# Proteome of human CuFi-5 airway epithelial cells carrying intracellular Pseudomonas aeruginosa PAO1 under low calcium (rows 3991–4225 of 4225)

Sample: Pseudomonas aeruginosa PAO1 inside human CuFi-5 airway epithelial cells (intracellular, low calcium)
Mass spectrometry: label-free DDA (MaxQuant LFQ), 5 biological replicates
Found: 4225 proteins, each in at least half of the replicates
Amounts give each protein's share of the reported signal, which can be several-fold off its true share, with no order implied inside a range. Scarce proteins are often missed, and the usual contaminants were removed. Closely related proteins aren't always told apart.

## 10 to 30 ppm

| gene | description | matched species |
| --- | --- | --- |
| AARS1 | Alanine--tRNA ligase, cytoplasmic | Homo sapiens |
| ANP32E | Acidic leucine-rich nuclear phosphoprotein 32 family member E | Homo sapiens |
| AP3D1 | AP-3 complex subunit delta-1 | Homo sapiens |
| AURKB | Aurora kinase B | Homo sapiens |
| BCAT2 | Branched-chain-amino-acid aminotransferase, mitochondrial | Homo sapiens |
| BGN | Biglycan | Homo sapiens |
| CCNB1 | G2/mitotic-specific cyclin-B1 | Homo sapiens |
| chpB | protein-glutamate methylesterase | Pseudomonas aeruginosa |
| CKAP5 | Cytoskeleton-associated protein 5 | Homo sapiens |
| CMPK1 | UMP-CMP kinase | Homo sapiens |
| CNDP2 | Cytosolic non-specific dipeptidase | Homo sapiens |
| CORO1A | Coronin-1A | Homo sapiens |
| CRNKL1 | Crooked neck-like protein 1 | Homo sapiens |
| CTR9 | RNA polymerase-associated protein CTR9 homolog | Homo sapiens |
| CUL2 | Cullin-2 | Homo sapiens |
| CYRIB | CYFIP-related Rac1 interactor B | Homo sapiens |
| DDX42 | ATP-dependent RNA helicase DDX42 | Homo sapiens |
| DHODH | Dihydroorotate dehydrogenase (quinone), mitochondrial | Homo sapiens |
| dinG | ATP-dependent DNA helicase DinG | Pseudomonas aeruginosa |
| DNAAF5 | Dynein axonemal assembly factor 5 | Homo sapiens |
| DNMT1 | DNA (cytosine-5)-methyltransferase 1 | Homo sapiens |
| DPF2 | Zinc finger protein ubi-d4 | Homo sapiens |
| EPHB2 | Ephrin type-B receptor 2 | Homo sapiens |
| ERAL1 | GTPase Era, mitochondrial | Homo sapiens |
| ftsI | Peptidoglycan D,D-transpeptidase FtsI | Pseudomonas aeruginosa |
| GNA13 | Guanine nucleotide-binding protein subunit alpha-13 | Homo sapiens |
| GPATCH4 | G patch domain-containing protein 4 | Homo sapiens |
| GPKOW | G-patch domain and KOW motifs-containing protein | Homo sapiens |
| H7C417 | CRAL-TRIO domain-containing protein | Homo sapiens |
| HMGCL | Hydroxymethylglutaryl-CoA lyase, mitochondrial | Homo sapiens |
| HMOX1 | Heme oxygenase 1 | Homo sapiens |
| HNRNPLL | Heterogeneous nuclear ribonucleoprotein L-like | Homo sapiens |
| IDI1 | Isopentenyl-diphosphate Delta-isomerase 1 | Homo sapiens |
| INTS11 | Integrator complex subunit 11 | Homo sapiens |
| IPO11 | Importin-11 | Homo sapiens |
| IQGAP3 | Ras GTPase-activating-like protein IQGAP3 | Homo sapiens |
| KCT2 | Keratinocyte-associated transmembrane protein 2 | Homo sapiens |
| KMT2A | Histone-lysine N-methyltransferase 2A | Homo sapiens |
| KNOP1 | Lysine-rich nucleolar protein 1 | Homo sapiens |
| kup | Probable potassium transport system protein Kup | Pseudomonas aeruginosa |
| kynB | Kynurenine formamidase | Pseudomonas aeruginosa |
| LOXL2 | Lysyl oxidase homolog 2 | Homo sapiens |
| MAP2K2 | Dual specificity mitogen-activated protein kinase kinase 2 | Homo sapiens |
| MAT2B | Methionine adenosyltransferase 2 subunit beta | Homo sapiens |
| MFN1 | Mitofusin-1 | Homo sapiens |
| NES | Nestin | Homo sapiens |
| NFXL1 | NF-X1-type zinc finger protein NFXL1 | Homo sapiens |
| NMT1 | Glycylpeptide N-tetradecanoyltransferase 1 | Homo sapiens |
| NUDT19 | Acyl-coenzyme A diphosphatase NUDT19 | Homo sapiens |
| opdO | Pyroglutatmate porin OpdO | Pseudomonas aeruginosa |
| opmQ | Pyoverdine export outer membrane protein OpmQ | Pseudomonas aeruginosa |
| osmE | Osmotically inducible lipoprotein OsmE | Pseudomonas aeruginosa |
| P3H3 | Prolyl 3-hydroxylase 3 | Homo sapiens |
| PA0156 | Probable Resistance-Nodulation-Cell Division (RND) efflux membrane fusion protein | Pseudomonas aeruginosa |
| PA0586 | SpoVR family protein | Pseudomonas aeruginosa |
| PA1023 | Probable short-chain dehydrogenase | Pseudomonas aeruginosa |
| PA1831 | Histidine phosphatase family protein | Pseudomonas aeruginosa |
| PA2379 | Probable oxidoreductase | Pseudomonas aeruginosa |
| PA2503 | SMI1/KNR4 family protein | Pseudomonas aeruginosa |
| PA2609 | Glycosyl transferase family 3 N-terminal domain-containing protein | Pseudomonas aeruginosa |
| PA2815 | Acyl-coenzyme A dehydrogenase | Pseudomonas aeruginosa |
| PA3580 | Cys-tRNA(Pro)/Cys-tRNA(Cys) deacylase | Pseudomonas aeruginosa |
| PA3699 | Probable transcriptional regulator | Pseudomonas aeruginosa |
| PA3787 | M23 family metallopeptidase | Pseudomonas aeruginosa |
| PA3866 | Pyocin protein | Pseudomonas aeruginosa |
| PA3949 | TIGR03862 family flavoprotein | Pseudomonas aeruginosa |
| PA4518 | VOC domain-containing protein | Pseudomonas aeruginosa |
| PCCB | Propionyl-CoA carboxylase beta chain, mitochondrial | Homo sapiens |
| PDLIM4 | PDZ and LIM domain protein 4 | Homo sapiens |
| PDPR | Pyruvate dehydrogenase phosphatase regulatory subunit, mitochondrial | Homo sapiens |
| PEF1 | Peflin | Homo sapiens |
| PPP1R12A | Protein phosphatase 1 regulatory subunit 12A | Homo sapiens |
| PPP1R18 | Phostensin | Homo sapiens |
| PRRC2A | Protein PRRC2A | Homo sapiens |
| PSMB8 | Proteasome subunit beta type-8 | Homo sapiens |
| PTPRA | Receptor-type tyrosine-protein phosphatase alpha | Homo sapiens |
| QSOX1 | Sulfhydryl oxidase 1 | Homo sapiens |
| QSOX2 | Sulfhydryl oxidase 2 | Homo sapiens |
| queE | 7-carboxy-7-deazaguanine synthase | Pseudomonas aeruginosa |
| RAD21 | Double-strand-break repair protein rad21 homolog | Homo sapiens |
| RARS2 | Probable arginine--tRNA ligase, mitochondrial | Homo sapiens |
| RCOR1 | REST corepressor 1 | Homo sapiens |
| rep | ATP-dependent DNA helicase Rep | Pseudomonas aeruginosa |
| RIGI | Antiviral innate immune response receptor RIG-I | Homo sapiens |
| RNF213 | E3 ubiquitin-protein ligase RNF213 | Homo sapiens |
| RNF40 | E3 ubiquitin-protein ligase BRE1B | Homo sapiens |
| RRM1 | Ribonucleoside-diphosphate reductase large subunit | Homo sapiens |
| SCRIB | Protein scribble homolog | Homo sapiens |
| SEC24C | Protein transport protein Sec24C | Homo sapiens |
| SLC12A9 | Solute carrier family 12 member 9 | Homo sapiens |
| SLC39A6 | Zinc transporter ZIP6 | Homo sapiens |
| SNCA | Alpha-synuclein | Homo sapiens |
| TBCA | Tubulin-specific chaperone A | Homo sapiens |
| thiC | Phosphomethylpyrimidine synthase | Pseudomonas aeruginosa |
| TMEM209 | Transmembrane protein 209 | Homo sapiens |
| TNKS1BP1 | 182 kDa tankyrase-1-binding protein | Homo sapiens |
| TRMT6 | tRNA (adenine(58)-N(1))-methyltransferase non-catalytic subunit TRM6 | Homo sapiens |
| URB2 | Unhealthy ribosome biogenesis protein 2 homolog | Homo sapiens |
| USP5 | Ubiquitin carboxyl-terminal hydrolase 5 | Homo sapiens |
| UXS1 | UDP-glucuronic acid decarboxylase 1 | Homo sapiens |
| VPS45 | Vacuolar protein sorting-associated protein 45 | Homo sapiens |
| WAC | WW domain-containing adapter protein with coiled-coil | Homo sapiens |
| YLPM1 | YLP motif-containing protein 1 | Homo sapiens |
| ZMYND8 | MYND-type zinc finger-containing chromatin reader ZMYND8 | Homo sapiens |
| ZNF638 | Zinc finger protein 638 | Homo sapiens |
| ZRANB2 | Zinc finger Ran-binding domain-containing protein 2 | Homo sapiens |

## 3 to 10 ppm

| symbol | name | matched species |
| --- | --- | --- |
| AKAP12 | A-kinase anchor protein 12 | Homo sapiens |
| algB | Alginate biosynthesis transcriptional regulatory protein AlgB | Pseudomonas aeruginosa |
| ANAPC1 | Anaphase-promoting complex subunit 1 | Homo sapiens |
| AP1B1 | AP-1 complex subunit beta-1 | Homo sapiens |
| AP1G1 | AP-1 complex subunit gamma-1 | Homo sapiens |
| AQR | RNA helicase aquarius | Homo sapiens |
| ATRX | Transcriptional regulator ATRX | Homo sapiens |
| BAIAP2 | BAR/IMD domain-containing adapter protein 2 | Homo sapiens |
| bkdA1 | 2-oxoisovalerate dehydrogenase subunit alpha | Pseudomonas aeruginosa |
| BYSL | Bystin | Homo sapiens |
| CDKN2AIP | CDKN2A-interacting protein | Homo sapiens |
| CDV3 | Protein CDV3 homolog | Homo sapiens |
| CMBL | Carboxymethylenebutenolidase homolog | Homo sapiens |
| CSTF2T | Cleavage stimulation factor subunit 2 tau variant | Homo sapiens |
| czcC | Outer membrane protein CzcC | Pseudomonas aeruginosa |
| DCBLD2 | Discoidin, CUB and LCCL domain-containing protein 2 | Homo sapiens |
| DCTN5 | Dynactin subunit 5 | Homo sapiens |
| DCUN1D5 | DCN1-like protein 5 | Homo sapiens |
| DIAPH1 | Protein diaphanous homolog 1 | Homo sapiens |
| DIDO1 | Death-inducer obliterator 1 | Homo sapiens |
| DNAJB6 | DnaJ homolog subfamily B member 6 | Homo sapiens |
| DNM1L | Dynamin-1-like protein | Homo sapiens |
| EFHD2 | EF-hand domain-containing protein D2 | Homo sapiens |
| EPB41L2 | Band 4.1-like protein 2 | Homo sapiens |
| eutB | Ethanolamine ammonia-lyase large subunit | Pseudomonas aeruginosa |
| FERMT1 | Fermitin family homolog 1 | Homo sapiens |
| FLAD1 | FAD synthase | Homo sapiens |
| fliF | Flagellar M-ring protein | Pseudomonas aeruginosa |
| FLII | Protein flightless-1 homolog | Homo sapiens |
| FMR1 | Fragile X messenger ribonucleoprotein 1 | Homo sapiens |
| FOSL2 | Fos-related antigen 2 | Homo sapiens |
| GATB | Glutamyl-tRNA(Gln) amidotransferase subunit B, mitochondrial | Homo sapiens |
| GEMIN5 | Gem-associated protein 5 | Homo sapiens |
| GFM2 | Ribosome-releasing factor 2, mitochondrial | Homo sapiens |
| glnD | Bifunctional uridylyltransferase/uridylyl-removing enzyme | Pseudomonas aeruginosa |
| glpD | Glycerol-3-phosphate dehydrogenase | Pseudomonas aeruginosa |
| GNPAT | Dihydroxyacetone phosphate acyltransferase | Homo sapiens |
| GTF2H1 | General transcription factor IIH subunit 1 | Homo sapiens |
| HSDL1 | Inactive hydroxysteroid dehydrogenase-like protein 1 | Homo sapiens |
| HUWE1 | E3 ubiquitin-protein ligase HUWE1 | Homo sapiens |
| INTS6 | Integrator complex subunit 6 | Homo sapiens |
| JUNB | Transcription factor JunB | Homo sapiens |
| KDM1A | Lysine-specific histone demethylase 1A | Homo sapiens |
| LACTB2 | Endoribonuclease LACTB2 | Homo sapiens |
| liuB | Methylcrotonyl-CoA carboxylase, beta-subunit | Pseudomonas aeruginosa |
| MBD1 | Methyl-CpG-binding domain protein 1 | Homo sapiens |
| MICAL2 | [F-actin]-monooxygenase MICAL2 | Homo sapiens |
| MRC2 | C-type mannose receptor 2 | Homo sapiens |
| NKRF | NF-kappa-B-repressing factor | Homo sapiens |
| ntrC | DNA-binding transcriptional regulator NtrC | Pseudomonas aeruginosa |
| NUP214 | Nuclear pore complex protein Nup214 | Homo sapiens |
| NXF1 | Nuclear RNA export factor 1 | Homo sapiens |
| OGA | Protein O-GlcNAcase | Homo sapiens |
| ORC2 | Origin recognition complex subunit 2 | Homo sapiens |
| OSBPL10 | Oxysterol-binding protein-related protein 10 | Homo sapiens |
| PA0076 | Type VI secretion system-associated protein TagF | Pseudomonas aeruginosa |
| PA0250 | CBS domain-containing protein | Pseudomonas aeruginosa |
| PA1344 | Probable short-chain dehydrogenase | Pseudomonas aeruginosa |
| PA1658 | Type VI secretion system contractile sheath large subunit | Pseudomonas aeruginosa |
| PA2111 | Carboxyltransferase domain-containing protein | Pseudomonas aeruginosa |
| PA2567 | Cyclic di-GMP phosphodiesterase PA2567 | Pseudomonas aeruginosa |
| PA2727 | Protein kinase domain-containing protein | Pseudomonas aeruginosa |
| PA3310 | Phosphoethanolamine transferase EptA | Pseudomonas aeruginosa |
| PA3340 | FimV N-terminal domain-containing protein | Pseudomonas aeruginosa |
| PA3413 | YebG family protein | Pseudomonas aeruginosa |
| PA3446 | NADPH-dependent FMN reductase-like domain-containing protein | Pseudomonas aeruginosa |
| PA3938 | Probable periplasmic taurine-binding protein | Pseudomonas aeruginosa |
| PA3972 | Probable acyl-CoA dehydrogenase | Pseudomonas aeruginosa |
| PA4012 | Lon N-terminal domain-containing protein | Pseudomonas aeruginosa |
| PA4502 | Probable binding protein component of ABC transporter | Pseudomonas aeruginosa |
| PA4506 | ABC-type dipeptide transporter | Pseudomonas aeruginosa |
| PA5545 | C4-dicarboxylate ABC transporter | Pseudomonas aeruginosa |
| PDXK | Pyridoxal kinase | Homo sapiens |
| PI4KA | Phosphatidylinositol 4-kinase alpha | Homo sapiens |
| PITPNB | Phosphatidylinositol transfer protein beta isoform | Homo sapiens |
| PNKP | Bifunctional polynucleotide phosphatase/kinase | Homo sapiens |
| POGLUT2 | Protein O-glucosyltransferase 2 | Homo sapiens |
| POGZ | Pogo transposable element with ZNF domain | Homo sapiens |
| POLR1A | DNA-directed RNA polymerase I subunit RPA1 | Homo sapiens |
| PPME1 | Protein phosphatase methylesterase 1 | Homo sapiens |
| PPP1R10 | Serine/threonine-protein phosphatase 1 regulatory subunit 10 | Homo sapiens |
| PROSER2 | Proline and serine-rich protein 2 | Homo sapiens |
| PSAT1 | Phosphoserine aminotransferase | Homo sapiens |
| PSMG1 | Proteasome assembly chaperone 1 | Homo sapiens |
| PTRH1 | Peptidyl-tRNA hydrolase | Homo sapiens |
| PYM1 | Partner of Y14 and mago | Homo sapiens |
| RBBP5 | Retinoblastoma-binding protein 5 | Homo sapiens |
| RBM12B | RNA-binding protein 12B | Homo sapiens |
| RBM19 | Probable RNA-binding protein 19 | Homo sapiens |
| recF | DNA replication and repair protein RecF | Pseudomonas aeruginosa |
| RIN1 | Ras and Rab interactor 1 | Homo sapiens |
| RO60 | RNA-binding protein RO60 | Homo sapiens |
| rodA | Peptidoglycan glycosyltransferase MrdB | Pseudomonas aeruginosa |
| SCAF11 | Protein SCAF11 | Homo sapiens |
| SEC31A | Protein transport protein Sec31A | Homo sapiens |
| SGTA | Small glutamine-rich tetratricopeptide repeat-containing protein alpha | Homo sapiens |
| SLC20A2 | Sodium-dependent phosphate transporter 2 | Homo sapiens |
| smc | Chromosome partition protein Smc | Pseudomonas aeruginosa |
| SMTN | Smoothelin | Homo sapiens |
| STAG2 | Cohesin subunit SA-2 | Homo sapiens |
| SUPT5H | Transcription elongation factor SPT5 | Homo sapiens |
| SVIL | Supervillin | Homo sapiens |
| TASOR | Protein TASOR | Homo sapiens |
| TBC1D5 | TBC1 domain family member 5 | Homo sapiens |
| TCERG1 | Transcription elongation regulator 1 | Homo sapiens |
| TJP1 | Tight junction protein 1 | Homo sapiens |
| TRIO | Triple functional domain protein | Homo sapiens |
| TRIP6 | Thyroid receptor-interacting protein 6 | Homo sapiens |
| TTI2 | TELO2-interacting protein 2 | Homo sapiens |
| TWF2 | Twinfilin-2 | Homo sapiens |
| UBA5 | Ubiquitin-like modifier-activating enzyme 5 | Homo sapiens |
| UBAP2 | Ubiquitin-associated protein 2 | Homo sapiens |
| UBAP2L | Ubiquitin-associated protein 2-like | Homo sapiens |
| UBQLN1 | Ubiquilin-1 | Homo sapiens |
| UGP2 | UTP--glucose-1-phosphate uridylyltransferase | Homo sapiens |
| UHRF2 | E3 ubiquitin-protein ligase UHRF2 | Homo sapiens |
| URB1 | Nucleolar pre-ribosomal-associated protein 1 | Homo sapiens |
| WDHD1 | WD repeat and HMG-box DNA-binding protein 1 | Homo sapiens |
| WDR33 | pre-mRNA 3' end processing protein WDR33 | Homo sapiens |
| XAB2 | Pre-mRNA-splicing factor SYF1 | Homo sapiens |
| XRCC1 | DNA repair protein XRCC1 | Homo sapiens |

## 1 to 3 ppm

| gene | name | matched species |
| --- | --- | --- |
| ARFIP2 | Arfaptin-2 | Homo sapiens |
| CAST | Calpastatin | Homo sapiens |
| DNAJC17 | DnaJ homolog subfamily C member 17 | Homo sapiens |
| EEA1 | Early endosome antigen 1 | Homo sapiens |
| GOLGB1 | Golgin subfamily B member 1 | Homo sapiens |
| liuD | Biotin carboxylase | Pseudomonas aeruginosa |
| NAA15 | N-alpha-acetyltransferase 15, NatA auxiliary subunit | Homo sapiens |
| PA3923 | DUF1302 domain-containing protein | Pseudomonas aeruginosa |